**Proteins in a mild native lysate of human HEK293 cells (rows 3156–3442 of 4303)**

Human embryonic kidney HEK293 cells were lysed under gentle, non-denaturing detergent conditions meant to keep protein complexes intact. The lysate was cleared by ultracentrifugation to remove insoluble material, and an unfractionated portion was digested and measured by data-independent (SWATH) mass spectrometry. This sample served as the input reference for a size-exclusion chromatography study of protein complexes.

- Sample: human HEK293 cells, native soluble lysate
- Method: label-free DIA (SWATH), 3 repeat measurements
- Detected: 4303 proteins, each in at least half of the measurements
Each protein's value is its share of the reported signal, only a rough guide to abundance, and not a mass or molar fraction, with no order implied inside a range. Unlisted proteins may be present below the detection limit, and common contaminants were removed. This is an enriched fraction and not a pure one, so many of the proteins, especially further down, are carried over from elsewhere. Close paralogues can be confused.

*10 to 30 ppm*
- ABCB1, ATP-dependent translocase ABCB1	annotated in: cell membrane and apical cell membrane
- ACOX1, Peroxisomal acyl-coenzyme A oxidase 1	annotated in: peroxisome
- ACSF2, Medium-chain acyl-CoA ligase ACSF2, mitochondrial	annotated in: mitochondrion
- ACSF3, Malonate--CoA ligase ACSF3, mitochondrial	annotated in: mitochondrion
- ACTN3, Alpha-actinin-3
- AGAP3, Arf-GAP with GTPase, ANK repeat and PH domain-containing protein 3	annotated in: cytoplasm
- AGL, Glycogen debranching enzyme	annotated in: cytoplasm
- AGR2, Anterior gradient protein 2 homolog	annotated in: secreted and endoplasmic reticulum
- AKT1S1, Proline-rich AKT1 substrate 1	annotated in: cytoplasm and cytosol
- AKT2, RAC-beta serine/threonine-protein kinase	annotated in: cytoplasm and nucleus
- ALG1, Chitobiosyldiphosphodolichol beta-mannosyltransferase	annotated in: endoplasmic reticulum
- ANKHD1, Ankyrin repeat and KH domain-containing protein 1	annotated in: cytoplasm
- AP1S1, AP-1 complex subunit sigma-1A	annotated in: Golgi and cytoplasmic vesicle membrane
- APAF1, Apoptotic protease-activating factor 1	annotated in: cytoplasm
- APOL2, Apolipoprotein L2	annotated in: cytoplasm
- ARFGAP3, ADP-ribosylation factor GTPase-activating protein 3	annotated in: cytoplasm and Golgi
- ARFIP2, Arfaptin-2	annotated in: Golgi
- ARID1A, AT-rich interactive domain-containing protein 1A	annotated in: nucleus
- ARL15, ADP-ribosylation factor-like protein 15
- ARL2BP, ADP-ribosylation factor-like protein 2-binding protein	annotated in: cytoplasm and mitochondrion
- ARMCX3, Armadillo repeat-containing X-linked protein 3	annotated in: mitochondrion and cytoplasm
- ARRB2, Beta-arrestin-2	annotated in: cytoplasm and nucleus
- ASF1B, Histone chaperone ASF1B	annotated in: nucleus and cytoplasm
- ASRGL1, Isoaspartyl peptidase/L-asparaginase	annotated in: cytoplasm
- ATG4B, Cysteine protease ATG4B	annotated in: cytoplasm and cytosol
- AUH, Methylglutaconyl-CoA hydratase, mitochondrial	annotated in: mitochondrion
- BABAM1, BRISC and BRCA1-A complex member 1	annotated in: cytoplasm and nucleus
- BACC1, BPTF-associated chromatin complex component 1	annotated in: nucleus
- BAG5, BAG family molecular chaperone regulator 5
- BCKDHB, 2-oxoisovalerate dehydrogenase subunit beta, mitochondrial	annotated in: mitochondrion
- BDH2, Dehydrogenase/reductase SDR family member 6	annotated in: cytoplasm
- BET1, BET1 homolog	annotated in: endoplasmic reticulum and Golgi
- BMS1, Ribosome biogenesis protein BMS1 homolog	annotated in: nucleus and nucleolus
- BOD1L1, Biorientation of chromosomes in cell division protein 1-like 1	annotated in: chromosome
- BPHL, Serine hydrolase BPHL	annotated in: mitochondrion
- C19orf25, UPF0449 protein C19orf25
- C9orf78, Splicing factor C9orf78	annotated in: nucleus and chromosome
- CADM4, Cell adhesion molecule 4	annotated in: membrane
- CAMK2D, Calcium/calmodulin-dependent protein kinase type II subunit delta	annotated in: cell membrane and sarcolemma
- CASP6, Caspase-6	annotated in: cytoplasm and nucleus
- CBX1, Chromobox protein homolog 1	annotated in: nucleus
- CCDC85C, Coiled-coil domain-containing protein 85C	annotated in: cell junction and tight junction
- CD99, CD99 antigen	annotated in: membrane
- CD99L2, CD99 antigen-like protein 2	annotated in: cell membrane and cell junction
- CDC34, Ubiquitin-conjugating enzyme E2 R1	annotated in: cytoplasm and nucleus
- CDK12, Cyclin-dependent kinase 12	annotated in: nucleus
- CDKN2AIPNL, CDKN2AIP N-terminal-like protein
- CDS2, Phosphatidate cytidylyltransferase 2	annotated in: endoplasmic reticulum
- CENPH, Centromere protein H	annotated in: nucleus and chromosome
- CEP41, Centrosomal protein of 41 kDa	annotated in: cytoplasm and cytoskeleton
- CERT1, Ceramide transfer protein	annotated in: cytoplasm and Golgi
- CFAP298, Cilia- and flagella-associated protein 298	annotated in: cytoplasm and cytoskeleton
- CHD3, Chromodomain-helicase-DNA-binding protein 3	annotated in: nucleus and pml body
- CHD8, Chromodomain-helicase-DNA-binding protein 8	annotated in: nucleus
- CHLSN, Protein cholesin	annotated in: secreted
- CHMP1A, Charged multivesicular body protein 1a	annotated in: cytoplasm and endosome membrane
- CHMP2B, Charged multivesicular body protein 2b	annotated in: cytoplasm and cytosol
- CHUK, Inhibitor of nuclear factor kappa-B kinase subunit alpha	annotated in: cytoplasm and nucleus
- CIP2A, Protein CIP2A	annotated in: cytoplasm and chromosome
- CKS1B, Cyclin-dependent kinases regulatory subunit 1
- CLYBL, Citramalyl-CoA lyase, mitochondrial	annotated in: mitochondrion
- CNPY3, Protein canopy homolog 3	annotated in: endoplasmic reticulum
- CNRIP1, CB1 cannabinoid receptor-interacting protein 1
- COG1, Conserved oligomeric Golgi complex subunit 1	annotated in: Golgi
- COG8, Conserved oligomeric Golgi complex subunit 8	annotated in: Golgi
- COLGALT2, Procollagen galactosyltransferase 2	annotated in: endoplasmic reticulum
- COMMD5, COMM domain-containing protein 5	annotated in: cytoplasm and nucleus
- COX20, Cytochrome c oxidase assembly protein COX20, mitochondrial	annotated in: mitochondrion
- CRELD2, Protein disulfide isomerase CRELD2	annotated in: endoplasmic reticulum
- CSRP2, Cysteine and glycine-rich protein 2	annotated in: nucleus
- CST3, Cystatin-C	annotated in: secreted
- CUEDC2, CUE domain-containing protein 2	annotated in: cytoplasm and nucleus
- DHX34, Probable ATP-dependent RNA helicase DHX34
- DHX38, Pre-mRNA-splicing factor ATP-dependent RNA helicase PRP16	annotated in: nucleus
- DKC1, H/ACA ribonucleoprotein complex subunit DKC1	annotated in: nucleus and nucleolus
- DLG1, Disks large homolog 1	annotated in: cell membrane and basolateral cell membrane
- DMD, Dystrophin	annotated in: cell membrane and sarcolemma
- DNAJB12, DnaJ homolog subfamily B member 12	annotated in: endoplasmic reticulum and nucleus
- DOCK8, Dedicator of cytokinesis protein 8	annotated in: cytoplasm and cell membrane
- DPH1, 2-(3-amino-3-carboxypropyl)histidine synthase subunit 1	annotated in: nucleus and cytoplasm
- DPP9, Dipeptidyl peptidase 9	annotated in: cytoplasm and cytosol
- DPYSL4, Dihydropyrimidinase-related protein 4	annotated in: cytoplasm
- DSC2, Desmocollin-2	annotated in: cell membrane and cell junction
- DTD1, D-aminoacyl-tRNA deacylase 1	annotated in: nucleus and cytoplasm
- DYNC2H1, Cytoplasmic dynein 2 heavy chain 1	annotated in: cytoplasm and cytoskeleton
- DYNLT1, Dynein light chain Tctex-type 1	annotated in: Golgi and cytoplasm
- ECD, Protein ecdysoneless homolog	annotated in: cytoplasm and nucleus
- EFNB1, Ephrin-B1	annotated in: cell membrane and membrane raft
- ELAVL1, ELAV-like protein 1	annotated in: cytoplasm and nucleus
- EML2, Echinoderm microtubule-associated protein-like 2	annotated in: cytoplasm and cytoskeleton
- EP300, Histone acetyltransferase p300	annotated in: cytoplasm and nucleus
- EPS8, Epidermal growth factor receptor kinase substrate 8	annotated in: cytoplasm and cell cortex
- EXD2, Exonuclease 3'-5' domain-containing protein 2	annotated in: mitochondrion and nucleus
- FAHD2A, Oxaloacetate tautomerase FAHD2A, mitochondrial	annotated in: mitochondrion
- FAHD2B, Oxaloacetate tautomerase FAHD2B, mitochondrial	annotated in: mitochondrion
- FAM169A, Soluble lamin-associated protein of 75 kDa	annotated in: nucleus
- FOXC1, Forkhead box protein C1	annotated in: nucleus
- FSD1, Fibronectin type III and SPRY domain-containing protein 1	annotated in: cytoplasm and cytoskeleton
- FTH1, Ferritin heavy chain	annotated in: cytoplasm and lysosome
- GCFC2, Intron Large complex component GCFC2	annotated in: nucleus and nucleoplasm
- GGA2, ADP-ribosylation factor-binding protein GGA2	annotated in: Golgi and endosome membrane
- GK3, Glycerol kinase 3	annotated in: mitochondrion and cytoplasm
- GNA11, Guanine nucleotide-binding protein subunit alpha-11	annotated in: cell membrane and cytoplasm
- GON7, EKC/KEOPS complex subunit GON7	annotated in: nucleus
- GPX8, Probable glutathione peroxidase 8	annotated in: membrane
- GRAMD1A, Protein Aster-A	annotated in: endoplasmic reticulum and cell membrane
- GXYLT1, Glucoside xylosyltransferase 1	annotated in: membrane
- HAUS6, HAUS augmin-like complex subunit 6	annotated in: cytoplasm and cytoskeleton
- HAUS8, HAUS augmin-like complex subunit 8	annotated in: cytoplasm and cytoskeleton
- HDAC6, Protein deacetylase HDAC6	annotated in: cytoplasm and cytoskeleton
- HDHD2, Haloacid dehalogenase-like hydrolase domain-containing protein 2
- HIKESHI, Protein Hikeshi	annotated in: cytoplasm and cytosol
- HMCES, Abasic site processing protein HMCES	annotated in: chromosome
- HNRNPC, Heterogeneous nuclear ribonucleoproteins C1/C2	annotated in: nucleus
- HPCAL1, Hippocalcin-like protein 1	annotated in: membrane
- HS1BP3, HCLS1-binding protein 3
- HSBP1, Heat shock factor-binding protein 1	annotated in: nucleus
- HSD17B7, 3-keto-steroid reductase/17-beta-hydroxysteroid dehydrogenase 7	annotated in: endoplasmic reticulum
- HSPA13, Heat shock 70 kDa protein 13	annotated in: microsome and endoplasmic reticulum
- IFIT5, Interferon-induced protein with tetratricopeptide repeats 5	annotated in: cell projection and ruffle membrane
- INPPL1, Phosphatidylinositol 3,4,5-trisphosphate 5-phosphatase 2	annotated in: cytoplasm and cytosol
- ITGA2, Integrin alpha-2	annotated in: membrane
- IVNS1ABP, Influenza virus NS1A-binding protein	annotated in: cytoplasm and cytoskeleton
- KPNA1, Importin subunit alpha-5	annotated in: cytoplasm and nucleus
- KTI12, Protein KTI12 homolog
- LAMTOR3, Ragulator complex protein LAMTOR3	annotated in: late endosome membrane
- LANCL2, LanC-like protein 2	annotated in: nucleus and cytoplasm
- LLPH, Protein LLP homolog	annotated in: nucleus and nucleolus
- LMCD1, LIM and cysteine-rich domains protein 1	annotated in: cytoplasm and nucleus
- LPCAT2, Lysophosphatidylcholine acyltransferase 2	annotated in: endoplasmic reticulum and Golgi
- LRRC57, Leucine-rich repeat-containing protein 57	annotated in: membrane
- LSM14B, Protein LSM14 homolog B	annotated in: cytoplasm and cytoplasmic ribonucleoprotein granule
- LTN1, E3 ubiquitin-protein ligase listerin	annotated in: cytoplasm and cytosol
- MAEA, E3 ubiquitin-protein transferase MAEA	annotated in: cytoplasm and nucleus
- MAN1A1, Mannosyl-oligosaccharide 1,2-alpha-mannosidase IA	annotated in: Golgi
- MAOA, Amine oxidase [flavin-containing] A	annotated in: mitochondrion
- MAP2K6, Dual specificity mitogen-activated protein kinase kinase 6	annotated in: nucleus and cytoplasm
- MAPK13, Mitogen-activated protein kinase 13
- MBLAC2, Acyl-coenzyme A thioesterase MBLAC2	annotated in: endoplasmic reticulum and cell membrane
- MBNL3, Muscleblind-like protein 3	annotated in: nucleus and cytoplasm
- MCFD2, Multiple coagulation factor deficiency protein 2	annotated in: endoplasmic reticulum and Golgi
- MED20, Mediator of RNA polymerase II transcription subunit 20	annotated in: nucleus
- MED23, Mediator of RNA polymerase II transcription subunit 23	annotated in: nucleus
- METTL3, N(6)-adenosine-methyltransferase catalytic subunit METTL3	annotated in: nucleus and cytoplasm
- MFF, Mitochondrial fission factor	annotated in: mitochondrion and peroxisome
- MFN1, Mitofusin-1	annotated in: mitochondrion and cytoplasm
- MLLT11, Protein AF1q	annotated in: nucleus and cytoplasm
- MMGT1, ER membrane protein complex subunit 5	annotated in: endoplasmic reticulum and Golgi
- MRFAP1, MORF4 family-associated protein 1	annotated in: nucleus and cytoplasm
- MRPL14, Large ribosomal subunit protein uL14m	annotated in: mitochondrion
- MRPL16, Large ribosomal subunit protein uL16m	annotated in: mitochondrion
- MRPL27, Large ribosomal subunit protein bL27m	annotated in: mitochondrion
- MRPL3, Large ribosomal subunit protein uL3m	annotated in: mitochondrion
- MRPS11, Small ribosomal subunit protein uS11m	annotated in: mitochondrion
- MRPS21, Small ribosomal subunit protein bS21m	annotated in: mitochondrion
- MT-ND4, NADH-ubiquinone oxidoreductase chain 4	annotated in: mitochondrion
- MVD, Diphosphomevalonate decarboxylase	annotated in: cytoplasm
- MX1, Interferon-induced GTP-binding protein Mx1	annotated in: cytoplasm and endoplasmic reticulum
- MYEF2, Myelin expression factor 2	annotated in: nucleus
- MYO18A, Unconventional myosin-XVIIIa	annotated in: Golgi and cytoplasm
- MYO1B, Unconventional myosin-Ib
- MYO1C, Unconventional myosin-Ic	annotated in: cytoplasm and nucleus
- MZT1, Mitotic-spindle organizing protein 1	annotated in: cytoplasm and cytoskeleton
- NAA16, N-alpha-acetyltransferase 16, NatA auxiliary subunit
- NCAPH2, Condensin-2 complex subunit H2	annotated in: nucleus and chromosome
- NCS1, Neuronal calcium sensor 1	annotated in: Golgi and postsynaptic density
- NDC80, Kinetochore protein NDC80 homolog	annotated in: nucleus and chromosome
- NEBL, Nebulette	annotated in: cytoplasm
- NIT1, Deaminated glutathione amidase	annotated in: mitochondrion and cytoplasm
- NUCKS1, Nuclear ubiquitous casein and cyclin-dependent kinase substrate 1	annotated in: nucleus and chromosome
- NUDT12, NAD-capped RNA hydrolase NUDT12	annotated in: cytoplasm and peroxisome
- NUDT16L1, Tudor-interacting repair regulator protein	annotated in: nucleus
- OSBP2, Oxysterol-binding protein 2	annotated in: membrane and cytoplasmic vesicle
- OSTF1, Osteoclast-stimulating factor 1	annotated in: cytoplasm
- OTUD6B, Deubiquitinase OTUD6B
- PANK4, 4'-phosphopantetheine phosphatase	annotated in: cytoplasm
- PAPOLB, Poly(A) polymerase beta	annotated in: nucleus
- PARG, Poly(ADP-ribose) glycohydrolase	annotated in: nucleus and cytoplasm
- PCYOX1L, Prenylcysteine oxidase 1-like	annotated in: secreted
- PEX11B, Peroxisomal membrane protein 11B	annotated in: peroxisome
- PHKG2, Phosphorylase b kinase gamma catalytic chain, liver/testis isoform
- POLR3B, DNA-directed RNA polymerase III subunit RPC2	annotated in: nucleus and cytoplasm
- POU2F3, POU domain, class 2, transcription factor 3	annotated in: nucleus
- PPM1B, Protein phosphatase 1B	annotated in: cytoplasm and cytosol
- PPP1R10, Serine/threonine-protein phosphatase 1 regulatory subunit 10	annotated in: nucleus and chromosome
- PPP2R5E, Serine/threonine-protein phosphatase 2A 56 kDa regulatory subunit epsilon isoform	annotated in: cytoplasm
- PPP3R1, Calcineurin subunit B type 1	annotated in: cytoplasm and cytosol
- PPP6R1, Serine/threonine-protein phosphatase 6 regulatory subunit 1	annotated in: cytoplasm
- PRCC, Proline-rich protein PRCC	annotated in: nucleus
- PRKAG1, 5'-AMP-activated protein kinase subunit gamma-1
- PRKCI, Protein kinase C iota type	annotated in: cytoplasm and membrane
- PRORP, Mitochondrial ribonuclease P catalytic subunit	annotated in: mitochondrion
- PSMD5, 26S proteasome non-ATPase regulatory subunit 5
- PSME4, Proteasome activator complex subunit 4	annotated in: cytoplasm and cytosol
- PTER, N-acetyltaurine hydrolase	annotated in: cytoplasm and cytosol
- PURA, Transcriptional activator protein Pur-alpha	annotated in: nucleus
- PVR, Poliovirus receptor	annotated in: cell membrane and secreted
- PYM1, Partner of Y14 and mago	annotated in: cytoplasm and nucleus
- QDPR, Dihydropteridine reductase
- RAB22A, Ras-related protein Rab-22A	annotated in: endosome membrane and cell membrane
- RABGAP1, Rab GTPase-activating protein 1	annotated in: cytoplasm and cytosol
- RABGGTB, Geranylgeranyl transferase type-2 subunit beta
- RAD51C, DNA repair protein RAD51 homolog 3	annotated in: nucleus and cytoplasm
- RASAL2, Ras GTPase-activating protein nGAP
- RBM14, RNA-binding protein 14	annotated in: nucleus and nucleolus
- RBMX, RNA-binding motif protein, X chromosome	annotated in: nucleus
- RBMXL1, RNA binding motif protein, X-linked-like-1	annotated in: nucleus
- REEP4, Receptor expression-enhancing protein 4	annotated in: endoplasmic reticulum
- RELCH, RAB11-binding protein RELCH	annotated in: recycling endosome and Golgi
- RICTOR, Rapamycin-insensitive companion of mTOR	annotated in: cell membrane and endoplasmic reticulum
- RNF2, E3 ubiquitin-protein ligase RING2	annotated in: nucleus and cytoplasm
- RNF214, RING finger protein 214
- RPE, Ribulose-phosphate 3-epimerase
- RPRD2, Regulation of nuclear pre-mRNA domain-containing protein 2
- RRP15, RRP15-like protein
- RUFY3, Protein RUFY3	annotated in: cytoplasm and endomembrane system
- RWDD4, RWD domain-containing protein 4
- SART1, U4/U6.U5 tri-snRNP-associated protein 1	annotated in: nucleus
- SCLY, Selenocysteine lyase	annotated in: cytoplasm and cytosol
- SCRN2, Secernin-2
- SDAD1, Protein SDA1 homolog	annotated in: nucleus and nucleolus
- SDF2, Stromal cell-derived factor 2	annotated in: secreted
- SDHC, Succinate dehydrogenase cytochrome b560 subunit, mitochondrial	annotated in: mitochondrion
- SEC24B, Protein transport protein Sec24B	annotated in: cytoplasmic vesicle and copii-coated vesicle membrane
- SFSWAP, Splicing factor, suppressor of white-apricot homolog	annotated in: nucleus
- SFXN4, Sideroflexin-4	annotated in: mitochondrion
- SH3BP1, SH3 domain-binding protein 1	annotated in: cell projection and cell junction
- SIK3, Serine/threonine-protein kinase SIK3	annotated in: cytoplasm
- SIRT1, NAD-dependent protein deacetylase sirtuin-1	annotated in: nucleus and pml body
- SIRT2, NAD-dependent protein deacetylase sirtuin-2	annotated in: nucleus and cytoplasm
- SKA3, Spindle and kinetochore-associated protein 3	annotated in: cytoplasm and cytoskeleton
- SLC12A9, Solute carrier family 12 member 9	annotated in: cell membrane and lysosome
- SLC27A2, Long-chain fatty acid transport protein 2	annotated in: endoplasmic reticulum and peroxisome
- SLC30A1, Proton-coupled zinc antiporter SLC30A1	annotated in: cell membrane and basolateral cell membrane
- SLC30A7, Zinc transporter 7	annotated in: Golgi and cytoplasmic vesicle
- SLC38A1, Sodium-coupled neutral amino acid symporter 1	annotated in: cell membrane
- SLC39A10, Zinc transporter ZIP10	annotated in: cell membrane and apical cell membrane
- SLC4A7, Sodium bicarbonate cotransporter 3	annotated in: basolateral cell membrane and apical cell membrane
- SLC5A6, Sodium-dependent multivitamin transporter	annotated in: cell membrane and apical cell membrane
- SMG9, Nonsense-mediated mRNA decay factor SMG9
- SMIM12, Small integral membrane protein 12	annotated in: membrane
- SOAT1, Sterol O-acyltransferase 1	annotated in: endoplasmic reticulum
- SPINT2, Kunitz-type protease inhibitor 2	annotated in: cell membrane and cytoplasm
- SPTA1, Spectrin alpha chain, erythrocytic 1	annotated in: cytoplasm and cytoskeleton
- SPTB, Spectrin beta chain, erythrocytic	annotated in: cytoplasm and cytoskeleton
- SRSF9, Serine/arginine-rich splicing factor 9	annotated in: nucleus
- STARD3NL, STARD3 N-terminal-like protein	annotated in: late endosome membrane
- STAT5B, Signal transducer and activator of transcription 5B	annotated in: cytoplasm and nucleus
- STX16, Syntaxin-16	annotated in: Golgi and cytoplasm
- STX6, Syntaxin-6	annotated in: Golgi and recycling endosome membrane
- TAOK1, Serine/threonine-protein kinase TAO1	annotated in: cytoplasm
- TAP1, Antigen peptide transporter 1	annotated in: endoplasmic reticulum
- TBC1D22A, TBC1 domain family member 22A
- TBCC, Tubulin-specific chaperone C	annotated in: cytoplasm
- TFIP11, Tuftelin-interacting protein 11	annotated in: cytoplasm and nucleus
- THG1L, Probable tRNA(His) guanylyltransferase	annotated in: cytoplasm and mitochondrion
- TIMM17B, Mitochondrial import inner membrane translocase subunit Tim17-B	annotated in: mitochondrion
- TM7SF3, Transmembrane 7 superfamily member 3	annotated in: cell membrane
- TMEM165, Putative divalent cation/proton antiporter TMEM165	annotated in: Golgi
- TMEM192, Transmembrane protein 192	annotated in: lysosome and late endosome
- TNIK, TRAF2 and NCK-interacting protein kinase	annotated in: nucleus and cytoplasm
- TOLLIP, Toll-interacting protein	annotated in: cytoplasm and endosome
- TOM1, Target of Myb1 membrane trafficking protein	annotated in: cytoplasm and endosome membrane
- TP53BP2, Apoptosis-stimulating of p53 protein 2	annotated in: cytoplasm and perinuclear region
- TRAFD1, TRAF-type zinc finger domain-containing protein 1
- TRAPPC5, Trafficking protein particle complex subunit 5	annotated in: Golgi and endoplasmic reticulum
- TRIR, Telomerase RNA component interacting RNase
- TRMT6, tRNA (adenine(58)-N(1))-methyltransferase non-catalytic subunit TRM6	annotated in: nucleus
- UGGT2, UDP-glucose:glycoprotein glucosyltransferase 2	annotated in: endoplasmic reticulum
- UGT2B15, UDP-glucuronosyltransferase 2B15	annotated in: endoplasmic reticulum
- USP19, Ubiquitin carboxyl-terminal hydrolase 19	annotated in: endoplasmic reticulum
- USP48, Ubiquitin carboxyl-terminal hydrolase 48	annotated in: cytoplasm and nucleus
- UTP25, U3 small nucleolar RNA-associated protein 25 homolog	annotated in: nucleus and nucleolus
- VAC14, Protein VAC14 homolog	annotated in: endosome membrane and microsome membrane
- VPS26B, Vacuolar protein sorting-associated protein 26B	annotated in: cytoplasm and membrane
- WBP4, WW domain-binding protein 4	annotated in: nucleus
- WDR11, WD repeat-containing protein 11	annotated in: cytoplasm and cytoskeleton
- WDR55, WD repeat-containing protein 55	annotated in: nucleus and nucleolus
- WIPF2, WAS/WASL-interacting protein family member 2	annotated in: cytoplasm and cytoskeleton
- XPNPEP3, Xaa-Pro aminopeptidase 3	annotated in: mitochondrion and cytoplasm
- XRCC3, DNA repair protein XRCC3	annotated in: nucleus and cytoplasm
- YEATS4, YEATS domain-containing protein 4	annotated in: nucleus
- YTHDF3, YTH domain-containing family protein 3	annotated in: cytoplasm and cytosol
- YY1, Transcriptional repressor protein YY1	annotated in: nucleus
- ZFPL1, Zinc finger protein-like 1	annotated in: Golgi
- ZG16B, Pancreatic adenocarcinoma up-regulated factor	annotated in: secreted and cytoplasm
- ZNF622, Cytoplasmic 60S subunit biogenesis factor ZNF622	annotated in: cytoplasm and nucleus